## Putative cytochrome b5 (C4B63_70g572c) in Trypanosoma cruzi

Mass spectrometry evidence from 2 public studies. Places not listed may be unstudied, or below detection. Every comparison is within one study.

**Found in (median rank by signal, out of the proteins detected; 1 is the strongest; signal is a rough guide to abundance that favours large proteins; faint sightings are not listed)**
- cultured cells: rank 450 of 3200 (1 study)
- trypomastigotes: rank 980 of 2300 (1 study)

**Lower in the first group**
- metacyclic trypomastigotes vs epimastigotes, in Trypanosoma cruzi Sylvio X10 metacyclic trypomastigotes purified from culture vs Trypanosoma cruzi Sylvio X10 epimastigotes from axenic culture: 2.5x (n=4)
- amastigotes vs epimastigotes, in Trypanosoma cruzi Sylvio X10 amastigotes purified from infected H9-C2 cardiomyocyte cultures vs Trypanosoma cruzi Sylvio X10 epimastigotes from axenic culture: 8.9x (n=4)
- cell-derived trypomastigotes vs epimastigotes, in Trypanosoma cruzi Sylvio X10 cell culture-derived trypomastigotes from infected H9-C2 cardiomyocyte cultures vs Trypanosoma cruzi Sylvio X10 epimastigotes from axenic culture: 4.7x (n=4)